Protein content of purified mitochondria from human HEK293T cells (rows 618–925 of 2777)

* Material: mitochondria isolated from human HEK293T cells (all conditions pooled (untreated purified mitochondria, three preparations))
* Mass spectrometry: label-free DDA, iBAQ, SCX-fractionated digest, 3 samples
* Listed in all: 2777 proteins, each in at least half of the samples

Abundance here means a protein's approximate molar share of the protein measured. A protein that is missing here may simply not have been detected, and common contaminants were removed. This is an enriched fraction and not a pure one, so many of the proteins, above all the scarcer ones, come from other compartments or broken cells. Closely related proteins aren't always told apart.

| Rank | Gene | Amount (%) | Usual location |
| --- | --- | --- | --- |
| 618 | PSMA5 | 0.029 | cytoplasm and nucleus |
| 619 | TAMM41 | 0.029 | mitochondrion |
| 620 | RPS24 | 0.029 | cytoplasm and nucleus |
| 621 | MRPS24 | 0.029 | mitochondrion |
| 622 | GPI | 0.028 | cytoplasm and secreted |
| 623 | EARS2 | 0.028 | mitochondrion |
| 624 | MRM3 | 0.028 | mitochondrion |
| 625 | XPNPEP3 | 0.028 | mitochondrion and cytoplasm |
| 626 | POLRMT | 0.028 | mitochondrion |
| 627 | MECR | 0.028 | mitochondrion and cytoplasm |
| 628 | FOXRED1 | 0.028 | mitochondrion |
| 629 | DBT | 0.028 | mitochondrion |
| 630 | FKBP8 | 0.028 | mitochondrion |
| 631 | PNKD | 0.028 | cell membrane and mitochondrion |
| 632 | RPL13A | 0.027 | cytoplasm |
| 633 | ARL8B | 0.027 | late endosome membrane and lysosome |
| 634 | PUS1 | 0.027 | mitochondrion and nucleus |
| 635 | FUNDC2 | 0.027 | mitochondrion and nucleus |
| 636 | YME1L1 | 0.027 | mitochondrion |
| 637 | ARG2 | 0.027 | mitochondrion |
| 638 | CLIC1 | 0.027 | nucleus and cytoplasm |
| 639 | GNG5 | 0.027 | cell membrane |
| 640 | PRPS1 | 0.027 |  |
| 641 | SFXN4 | 0.027 | mitochondrion |
| 642 | MPC1 | 0.027 | mitochondrion |
| 643 | GNG12 | 0.027 | cell membrane |
| 644 | TMEM11 | 0.027 | mitochondrion |
| 645 | HDHD3 | 0.027 |  |
| 646 | GRPEL2 | 0.027 | mitochondrion |
| 647 | RPS10 | 0.027 | cytoplasm and nucleus |
| 648 | PDF | 0.027 | mitochondrion |
| 649 | MPST | 0.026 | cytoplasm and mitochondrion |
| 650 | RCC1L | 0.026 | mitochondrion |
| 651 | NTPCR | 0.026 |  |
| 652 | BTF3 | 0.026 | cytoplasm and nucleus |
| 653 | LYRM2 | 0.026 | mitochondrion |
| 654 | TMEM65 | 0.026 | cell membrane and mitochondrion |
| 655 | PSAT1 | 0.026 |  |
| 656 | CTSL | 0.026 | lysosome and apical cell membrane |
| 657 | RPL11 | 0.026 | nucleus and nucleolus |
| 658 | BCL2L13 | 0.026 | mitochondrion and nucleus |
| 659 | FLNA | 0.026 | cytoplasm and cell cortex |
| 660 | TIMM22 | 0.026 | mitochondrion |
| 661 | NIPSNAP3A | 0.026 | cytoplasm and cytosol |
| 662 | FDX1 | 0.026 | mitochondrion |
| 663 | MIEF1 | 0.026 | mitochondrion |
| 664 | ABCB7 | 0.026 | mitochondrion |
| 665 | ROMO1 | 0.026 | mitochondrion |
| 666 | L2HGDH | 0.025 | mitochondrion |
| 667 | ARL2 | 0.025 | mitochondrion and cytoplasm |
| 668 | GAA | 0.025 | lysosome |
| 669 | RPS16 | 0.025 | cytoplasm and nucleus |
| 670 | MPC2 | 0.025 | mitochondrion |
| 671 | RAP1A | 0.025 | cell membrane and cytoplasm |
| 672 | CLIC4 | 0.025 | cytoplasm and cytoskeleton |
| 673 | HMGB1/HMGB1P1 | 0.025 | nucleus and chromosome |
| 674 | RPS2 | 0.024 | cytoplasm and nucleus |
| 675 | SDCBP | 0.024 | cell junction and focal adhesion |
| 676 | COA1 | 0.024 | mitochondrion |
| 677 | PTPMT1 | 0.024 | mitochondrion |
| 678 | RPN2 | 0.024 | endoplasmic reticulum |
| 679 | NLN | 0.024 | mitochondrion and cytoplasm |
| 680 | NARS2 | 0.024 | mitochondrion |
| 681 | PDK3 | 0.024 | mitochondrion |
| 682 | RPS11 | 0.024 | cytoplasm and nucleus |
| 683 | PRKCSH | 0.024 | endoplasmic reticulum |
| 684 | RAB5C | 0.024 | cell membrane and early endosome membrane |
| 685 | YWHAH | 0.023 |  |
| 686 | NUBPL | 0.023 | mitochondrion |
| 687 | LAMTOR3 | 0.023 | late endosome membrane |
| 688 | HAX1 | 0.023 | mitochondrion and endoplasmic reticulum |
| 689 | MCU | 0.023 | mitochondrion |
| 690 | MT-ND5 | 0.023 | mitochondrion |
| 691 | DHTKD1 | 0.023 | mitochondrion |
| 692 | UQCC6 | 0.023 | mitochondrion |
| 693 | CSTB | 0.023 | cytoplasm and nucleus |
| 694 | ALDOC | 0.023 |  |
| 695 | ACSF2 | 0.023 | mitochondrion |
| 696 | H1-4 | 0.023 | nucleus and chromosome |
| 697 | KPNB1 | 0.023 | cytoplasm and nucleus |
| 698 | MTCH1 | 0.023 | mitochondrion |
| 699 | SFXN3 | 0.023 | mitochondrion |
| 700 | CLTC | 0.023 | cytoplasmic vesicle membrane and membrane |
| 701 | SEPTIN2 | 0.023 | cytoplasm and cytoskeleton |
| 702 | PDLIM1 | 0.023 | cytoplasm and cytoskeleton |
| 703 | NUDT19 | 0.023 | peroxisome |
| 704 | MIPEP | 0.022 | mitochondrion |
| 705 | P4HB | 0.022 | endoplasmic reticulum and melanosome |
| 706 | GUK1 | 0.022 | photoreceptor inner segment and cytoplasm |
| 707 | HNRNPK | 0.022 | cytoplasm and nucleus |
| 708 | GNS | 0.022 | lysosome |
| 709 | FASTKD2 | 0.022 | mitochondrion |
| 710 | SFXN2 | 0.022 | mitochondrion |
| 711 | RPL24 | 0.022 | cytoplasm |
| 712 | GLB1 | 0.022 | lysosome and cytoplasm |
| 713 | RHOT2 | 0.022 | mitochondrion |
| 714 | UBA1 | 0.022 | cytoplasm and mitochondrion |
| 715 | TPP1 | 0.022 | lysosome and melanosome |
| 716 | SSR4 | 0.022 | endoplasmic reticulum |
| 717 | GNAI3 | 0.022 | cytoplasm and cell membrane |
| 718 | COQ7 | 0.022 | mitochondrion and nucleus |
| 719 | QRSL1 | 0.021 | mitochondrion |
| 720 | OXCT1 | 0.021 | mitochondrion |
| 721 | NDUFV3 | 0.021 | mitochondrion |
| 722 | SLC25A20 | 0.021 | mitochondrion |
| 723 | RMDN3 | 0.021 | mitochondrion and cytoplasm |
| 724 | COX19 | 0.021 | cytoplasm and cytosol |
| 725 | HTRA2 | 0.021 | mitochondrion and endoplasmic reticulum |
| 726 | IQGAP1 | 0.021 | cell membrane and nucleus |
| 727 | AHCY | 0.021 | cytoplasm and melanosome |
| 728 | MPV17 | 0.021 | mitochondrion |
| 729 | ISCU | 0.021 | mitochondrion and cytoplasm |
| 730 | RAB10 | 0.021 | cytoplasmic vesicle membrane and Golgi |
| 731 | ELAC2 | 0.021 | mitochondrion and nucleus |
| 732 | PCBP1 | 0.021 | nucleus and cytoplasm |
| 733 | PDIA4 | 0.021 | endoplasmic reticulum and melanosome |
| 734 | CORO7 | 0.021 | Golgi and cytoplasmic vesicle |
| 735 | ATPAF2 | 0.02 | mitochondrion |
| 736 | IMPDH2 | 0.02 | cytoplasm and nucleus |
| 737 | RDH13 | 0.02 | mitochondrion |
| 738 | NOA1 | 0.02 | mitochondrion |
| 739 | COQ6 | 0.02 | mitochondrion and Golgi |
| 740 | MDH1 | 0.02 | cytoplasm and cytosol |
| 741 | GSTZ1 | 0.02 | cytoplasm |
| 742 | RMDN1 | 0.02 | cytoplasm and cytoskeleton |
| 743 | AASS | 0.02 | mitochondrion |
| 744 | SEPTIN11 | 0.02 | cytoplasm and cytoskeleton |
| 745 | HSDL1 | 0.02 | mitochondrion |
| 746 | RPN1 | 0.02 | endoplasmic reticulum and melanosome |
| 747 | ISCA2 | 0.02 | mitochondrion |
| 748 | ACAD8 | 0.02 | mitochondrion |
| 749 | EIF4EBP1 | 0.02 | cytoplasm and nucleus |
| 750 | EPB41L2 | 0.02 | cytoplasm and cytoskeleton |
| 751 | C8orf82 | 0.02 |  |
| 752 | MTIF2 | 0.02 | mitochondrion |
| 753 | MRE11 | 0.019 | nucleus and chromosome |
| 754 | GPX1 | 0.019 | cytoplasm and mitochondrion |
| 755 | RUVBL1 | 0.019 | nucleus and nucleoplasm |
| 756 | COX11 | 0.019 | mitochondrion |
| 757 | GDI2 | 0.019 | cytoplasm and membrane |
| 758 | MTHFD1 | 0.019 | cytoplasm |
| 759 | DTYMK | 0.019 |  |
| 760 | STMN1 | 0.019 | cytoplasm and cytoskeleton |
| 761 | NDUFAF1 | 0.019 | mitochondrion |
| 762 | DYNLL1 | 0.019 | cytoplasm and cytoskeleton |
| 763 | FKBP4 | 0.019 | cytoplasm and cytosol |
| 764 | TMEM126A | 0.019 | mitochondrion |
| 765 | SERBP1 | 0.019 | cytoplasm and nucleus |
| 766 | GFM2 | 0.019 | mitochondrion |
| 767 | CLYBL | 0.019 | mitochondrion |
| 768 | ATP6V1B2 | 0.019 | apical cell membrane and melanosome |
| 769 | HEBP1 | 0.019 | cytoplasm |
| 770 | PSMA7 | 0.019 | cytoplasm and nucleus |
| 771 | TPT1 | 0.019 | cytoplasm |
| 772 | MTPAP | 0.019 | cytoplasm and mitochondrion |
| 773 | TRABD | 0.019 |  |
| 774 | VTA1 | 0.019 | cytoplasm and endosome membrane |
| 775 | LAMTOR4 | 0.019 | lysosome |
| 776 | DNASE2 | 0.019 | lysosome |
| 777 | VAMP3 | 0.019 | early endosome membrane and recycling endosome membrane |
| 778 | GNAI2 | 0.019 | cytoplasm and cytoskeleton |
| 779 | COQ3 | 0.019 | mitochondrion |
| 780 | LIN7C | 0.018 | cell membrane and basolateral cell membrane |
| 781 | TMEM126B | 0.018 | mitochondrion |
| 782 | RPL34 | 0.018 | cytoplasm and cytosol |
| 783 | YARS1 | 0.018 | cytoplasm and nucleus |
| 784 | FAF2 | 0.018 | cytoplasm and lipid droplet |
| 785 | PPP1CA | 0.018 | cytoplasm and nucleus |
| 786 | UQCC1 | 0.018 | mitochondrion and cytoplasmic vesicle |
| 787 | BPHL | 0.018 | mitochondrion |
| 788 | GDAP1 | 0.018 | mitochondrion and cytoplasm |
| 789 | RALA | 0.018 | cell membrane and cleavage furrow |
| 790 | RPS23 | 0.018 | cytoplasm and cytosol |
| 791 | SEPTIN7 | 0.017 | cytoplasm and chromosome |
| 792 | TMEM192 | 0.017 | lysosome and late endosome |
| 793 | SYNJ2BP | 0.017 | mitochondrion |
| 794 | RPS15A | 0.017 | cytoplasm and nucleus |
| 795 | YWHAG | 0.017 | cytoplasm and cytosol |
| 796 | SPRYD4 | 0.017 |  |
| 797 | MAPRE1 | 0.017 | cytoplasm and cytoskeleton |
| 798 | KARS1 | 0.017 | cytoplasm and cytosol |
| 799 | ATP6V1G1 | 0.017 | apical cell membrane |
| 800 | NUTF2 | 0.017 | cytoplasm and cytosol |
| 801 | PC | 0.017 | mitochondrion |
| 802 | MYH10 | 0.017 | cell projection and lamellipodium |
| 803 | DHODH | 0.017 | mitochondrion |
| 804 | FASN | 0.017 | cytoplasm and melanosome |
| 805 | TSPAN6 | 0.017 | membrane |
| 806 | GANAB | 0.017 | endoplasmic reticulum and Golgi |
| 807 | PABPC1 | 0.017 | cytoplasm and stress granule |
| 808 | BCKDK | 0.017 | mitochondrion |
| 809 | RARS2 | 0.017 | mitochondrion |
| 810 | HMGCL | 0.017 | mitochondrion and peroxisome |
| 811 | HSPA4 | 0.017 | cytoplasm |
| 812 | SDHD | 0.017 | mitochondrion |
| 813 | IPO5 | 0.017 | cytoplasm and nucleus |
| 814 | QTRT2 | 0.017 | cytoplasm and mitochondrion |
| 815 | HAGH | 0.017 | mitochondrion and cytoplasm |
| 816 | THEM4 | 0.017 | cell membrane and cell projection |
| 817 | KIF23 | 0.017 | nucleus and cytoplasm |
| 818 | PRORP | 0.017 | mitochondrion |
| 819 | FABP5 | 0.017 | cytoplasm and nucleus |
| 820 | SNRPD1 | 0.017 | cytoplasm and cytosol |
| 821 | FLOT1 | 0.017 | cell membrane and endosome |
| 822 | BANF1 | 0.017 | nucleus and chromosome |
| 823 | RTN4IP1 | 0.016 | mitochondrion |
| 824 | KYAT3 | 0.016 |  |
| 825 | DDX28 | 0.016 | nucleus and mitochondrion |
| 826 | RPL18A | 0.016 | cytoplasm |
| 827 | NT5DC3 | 0.016 |  |
| 828 | CFL2 | 0.016 | nucleus and cytoplasm |
| 829 | GATB | 0.016 | mitochondrion |
| 830 | GFER | 0.016 | mitochondrion and cytoplasm |
| 831 | RPL38 | 0.016 | cytoplasm |
| 832 | CISD1 | 0.016 | mitochondrion |
| 833 | CTTN | 0.016 | cytoplasm and cytoskeleton |
| 834 | SDHC | 0.016 | mitochondrion |
| 835 | CMC2 | 0.016 | mitochondrion |
| 836 | COTL1 | 0.016 | cytoplasm and cytoskeleton |
| 837 | MCCC1 | 0.016 | mitochondrion |
| 838 | ATIC | 0.016 | cytoplasm and cytosol |
| 839 | DDT/DDTL | 0.016 | cytoplasm |
| 840 | HPRT1 | 0.016 | cytoplasm |
| 841 | MTG1 | 0.016 | mitochondrion |
| 842 | ANXA6 | 0.016 | cytoplasm and melanosome |
| 843 | SLC25A15 | 0.016 | mitochondrion |
| 844 | CRAT | 0.016 | endoplasmic reticulum and peroxisome |
| 845 | GART | 0.016 |  |
| 846 | ATP6V1A | 0.015 | cytoplasm and cytosol |
| 847 | ASNS | 0.015 |  |
| 848 | NRAS | 0.015 | cell membrane and Golgi |
| 849 | ETHE1 | 0.015 | cytoplasm and nucleus |
| 850 | GHITM | 0.015 | mitochondrion |
| 851 | OXLD1 | 0.015 |  |
| 852 | MTERF3 | 0.015 | mitochondrion |
| 853 | TIMM29 | 0.015 | mitochondrion |
| 854 | PYURF | 0.015 | mitochondrion |
| 855 | AMOT | 0.015 | cell junction and tight junction |
| 856 | NSUN4 | 0.015 | mitochondrion |
| 857 | PCCB | 0.015 | mitochondrion |
| 858 | CKAP4 | 0.015 | endoplasmic reticulum and cell membrane |
| 859 | GBA1 | 0.015 | lysosome |
| 860 | YBEY | 0.015 | nucleus |
| 861 | TIMM17A | 0.015 | mitochondrion |
| 862 | MSRB2 | 0.015 | mitochondrion |
| 863 | RACGAP1 | 0.015 | nucleus and cytoplasm |
| 864 | MAIP1 | 0.015 | mitochondrion |
| 865 | QTRT1 | 0.015 | cytoplasm and mitochondrion |
| 866 | PPOX | 0.015 | mitochondrion |
| 867 | EIF4H | 0.015 | cytoplasm and perinuclear region |
| 868 | ACTR3 | 0.015 | cytoplasm and cytoskeleton |
| 869 | PPP2R1A | 0.015 | cytoplasm and nucleus |
| 870 | CNN3 | 0.015 |  |
| 871 | PDK1 | 0.015 | mitochondrion |
| 872 | GRN | 0.015 | secreted and lysosome |
| 873 | IDI1 | 0.015 | peroxisome |
| 874 | CD59 | 0.014 | cell membrane and secreted |
| 875 | DBN1 | 0.014 | cytoplasm and cell projection |
| 876 | IGF2BP1 | 0.014 | nucleus and cytoplasm |
| 877 | GNAS | 0.014 | cell membrane |
| 878 | RUVBL2 | 0.014 | nucleus and nucleoplasm |
| 879 | GTPBP6 | 0.014 |  |
| 880 | CTNNA1 | 0.014 | cytoplasm and cytoskeleton |
| 881 | CBR1 | 0.014 | cytoplasm |
| 882 | SMIM8 | 0.014 | membrane |
| 883 | PSMA4 | 0.014 | cytoplasm and nucleus |
| 884 | GM2A | 0.014 | lysosome |
| 885 | TTC19 | 0.014 | mitochondrion |
| 886 | UQCC4 | 0.014 | mitochondrion |
| 887 | MARS2 | 0.014 | mitochondrion |
| 888 | ANXA5 | 0.014 |  |
| 889 | GTPBP3 | 0.014 | mitochondrion and cytoplasm |
| 890 | CLTA | 0.014 | cytoplasmic vesicle membrane and membrane |
| 891 | PLD3 | 0.014 | endoplasmic reticulum and lysosome |
| 892 | REXO2 | 0.014 | mitochondrion and cytoplasm |
| 893 | SET/SETSIP | 0.014 | cytoplasm and cytosol |
| 894 | PDPR | 0.013 | mitochondrion |
| 895 | NUDC | 0.013 | cytoplasm and cytoskeleton |
| 896 | ACSF3 | 0.013 | mitochondrion |
| 897 | HNRNPA1/HNRNPA1L2 | 0.013 | nucleus and cytoplasm |
| 898 | ARF6 | 0.013 | cytoplasm and cytosol |
| 899 | GUF1 | 0.013 | mitochondrion |
| 900 | FDX2 | 0.013 | mitochondrion |
| 901 | LYPLAL1 | 0.013 | cytoplasm and cytosol |
| 902 | DSTN | 0.013 |  |
| 903 | DHRS4 | 0.013 | peroxisome and nucleus |
| 904 | DBI | 0.013 | endoplasmic reticulum and Golgi |
| 905 | TMEM177 | 0.013 | mitochondrion |
| 906 | HINT1 | 0.013 | cytoplasm and nucleus |
| 907 | ARMCX3 | 0.013 | mitochondrion and cytoplasm |
| 908 | APOOL | 0.013 | mitochondrion |
| 909 | BCAP31 | 0.013 | endoplasmic reticulum |
| 910 | PNPO | 0.013 |  |
| 911 | CTSA | 0.013 | lysosome |
| 912 | SLC25A12 | 0.013 | mitochondrion |
| 913 | RDX | 0.013 | cell membrane and cytoplasm |
| 914 | ATP6V1E1 | 0.013 | apical cell membrane and cytoplasmic vesicle |
| 915 | COA5 | 0.013 |  |
| 916 | NDUFB2 | 0.013 | mitochondrion |
| 917 | RHOT1 | 0.013 | mitochondrion |
| 918 | CAPZB | 0.013 | cytoplasm and cytoskeleton |
| 919 | LACTB2 | 0.013 | mitochondrion |
| 920 | ABCB10 | 0.012 | mitochondrion |
| 921 | DMAC2 | 0.012 | mitochondrion |
| 922 | MT-CO1 | 0.012 | mitochondrion |
| 923 | CORO1C | 0.012 | cell membrane and cell projection |
| 924 | CNP | 0.012 | membrane and melanosome |
| 925 | FAU | 0.012 | cytoplasm and nucleus |